Pseudomonas putida 8-amino-7-oxononanoate synthase (bioF) [Q88QX1]

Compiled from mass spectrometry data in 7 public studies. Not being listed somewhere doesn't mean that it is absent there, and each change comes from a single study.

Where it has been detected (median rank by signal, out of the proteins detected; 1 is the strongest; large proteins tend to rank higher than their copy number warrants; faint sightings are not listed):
  cultured cells  rank 1200 of 1900 (5 studies, 1000 to 2200)

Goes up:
  isoprenol vs no isoprenol, in Pseudomonas putida KT2440 strain HGL0500 cultured in M9 glucose medium: 3.1× (n=3)
  isoprenol vs no isoprenol, in Pseudomonas putida KT2440 strain HGL0638 cultured in M9 glucose medium: 4.7× (n=3)
  CRISPRi PP_0368+PP_0437 vs control strain, in Pseudomonas putida KT2440 CRISPRi strains engineered for isoprenol production: 7.2× (n=3)
  CRISPRi PP_0368+PP_0751+PP_0813 vs control strain, in Pseudomonas putida KT2440 CRISPRi strains engineered for isoprenol production: 3.5× (n=3)

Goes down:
  fleQ deletion vs parent strain, in engineered Pseudomonas putida KT2440 strain 2162 cells: 2.7× (n=4)
  gacA deletion vs parent strain, in engineered Pseudomonas putida KT2440 strain 2162 cells: 17× (n=4)